TCDM_03163 (Major vault protein), Trypanosoma cruzi [V5BPE1]

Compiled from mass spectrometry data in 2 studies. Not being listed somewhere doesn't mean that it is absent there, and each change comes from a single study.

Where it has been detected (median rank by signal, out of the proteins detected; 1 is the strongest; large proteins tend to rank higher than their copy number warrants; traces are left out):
• cultured cells | rank 1100 of 3400 (2 studies, 720 to 1400)
• cultured cells (Trypanosoma cruzi with Rattus norvegicus) | rank 1600 of 3100 (1 study)

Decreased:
• Trypanosoma cruzi Sylvio X10 metacyclic trypomastigotes purified from culture vs Trypanosoma cruzi Sylvio X10 epimastigotes from axenic culture | metacyclic trypomastigotes vs epimastigotes | 1.4-fold (n=4)
• Trypanosoma cruzi Sylvio X10 amastigotes purified from infected H9-C2 cardiomyocyte cultures vs Trypanosoma cruzi Sylvio X10 epimastigotes from axenic culture | amastigotes vs epimastigotes | 1.4-fold (n=4)